== Protein COS6 (COS6), Saccharomyces cerevisiae ==

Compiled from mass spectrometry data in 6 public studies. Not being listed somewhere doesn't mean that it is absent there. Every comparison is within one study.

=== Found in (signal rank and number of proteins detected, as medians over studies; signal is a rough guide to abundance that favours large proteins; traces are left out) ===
cultured cells; no. 2600 of 4000 (2 studies, 2400 to 2700)

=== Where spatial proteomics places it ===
endosome; yeast cells

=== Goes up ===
tunicamycin (4 h) vs untreated, in rpn4 deletion cells, in wild-type Saccharomyces cerevisiae cells grown in SCD medium: quantified only in rpn4 tunicamycin 4 h (n=4)
8 mM DTT (2 h) vs untreated, in whole-cell homogenate of Saccharomyces cerevisiae (strain SSY122) cells grown in SCD medium: 11× (n=3)
2 ug/ml tunicamycin (3 h) vs untreated, in whole-cell homogenate of Saccharomyces cerevisiae (strain SSY122) cells grown in SCD medium: 8.8× (n=3)
vps1 deletion vs wild type, in vacuoles isolated from Saccharomyces cerevisiae cells: 5.2× (n=3)

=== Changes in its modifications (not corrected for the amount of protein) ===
S11 phosphorylation (P53344): nitrogen starvation vs exponential growth, wild type, in Saccharomyces cerevisiae wild-type cells grown in synthetic dextrose complete medium: 1.8× lower (n=6)
S16 phosphorylation (P53344): nitrogen starvation vs exponential growth, wild type, in Saccharomyces cerevisiae wild-type cells grown in synthetic dextrose complete medium: 2.6× lower (n=6)